# Danio rerio Carnitine O-acetyltransferase (crata)

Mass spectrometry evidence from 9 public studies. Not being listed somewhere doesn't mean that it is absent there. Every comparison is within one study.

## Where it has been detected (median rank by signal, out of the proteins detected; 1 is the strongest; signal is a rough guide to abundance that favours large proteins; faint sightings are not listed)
  ventricle [no. 390 of 5000 (1 study)]
  atrium [no. 480 of 5300 (1 study)]
  liver [no. 360 of 3000 (2 studies, 340 to 390)]
  heart [no. 400 of 1200 (1 study)]
  heart atrium [no. 530 of 830 (1 study)]
  gastrointestinal tract [no. 790 of 1700 (1 study)]
  sperm [no. 1500 of 4700 (1 study)]
  PAC2 cells [no. 3000 of 6400 (1 study)]
  larval trunk [no. 3400 of 5700 (1 study)]

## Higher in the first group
  zebrafish PAC2 embryonic cell line cultured cells; day 14 (stationary phase) vs day 8 (exponential phase): 1.5× (n=4)
  zebrafish PAC2 embryonic cell line cultured cells; day 28 (late stationary phase) vs day 4 (early exponential phase): 1.8× (n=3)
  zebrafish PAC2 embryonic cell line cultured cells; day 18 (early stationary phase) vs day 7 (mid-exponential phase): 1.6× (n=3)